# A disintegrin and metalloproteinase with thrombospondin motifs 3 (ADAMTS3) in Homo sapiens

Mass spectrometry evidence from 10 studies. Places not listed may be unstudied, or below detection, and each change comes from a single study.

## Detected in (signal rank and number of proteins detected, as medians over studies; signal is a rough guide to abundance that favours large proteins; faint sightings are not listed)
  midbrain organoids: #2200 of 6300 (1 study)
  iPSC-derived cardioids: #2600 of 4600 (1 study)
  iPSC-derived cardiomyocytes: #6200 of 11000 (1 study)

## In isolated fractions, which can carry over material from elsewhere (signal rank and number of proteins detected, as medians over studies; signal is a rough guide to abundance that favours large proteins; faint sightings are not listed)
  Kelly cells, culture medium: #89 of 690 (1 study)
  NB-19 cells, culture medium: #120 of 750 (1 study)
  Man-13 embryonic stem cells, culture medium: #220 of 2300 (1 study)
  HEK293T cells, extracellular vesicles: #710 of 4200 (1 study)
  LAPC-4 cells, extracellular vesicles: #1500 of 5600 (1 study)

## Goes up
  human cerebral organoids derived from stem cells; day 43 vs day 0 of differentiation: 2.4x (n=4)
  human cerebral organoids derived from stem cells; day 70 vs day 0 of differentiation: 2.9x (n=4)
  human cerebral organoids derived from stem cells; day 120 vs day 0 of differentiation: 3.4x (n=4)
  human K562 chronic myeloid leukemia cells and their imatinib-resistant derivative ImR; imatinib-resistant ImR vs parental K562, both drug-free: 1.8x (n=4)

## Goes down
  culture medium of human kidney PDGFRβ+ mesenchymal cells; TGF-β1 (48 h) vs untreated: 1.3x (n=3)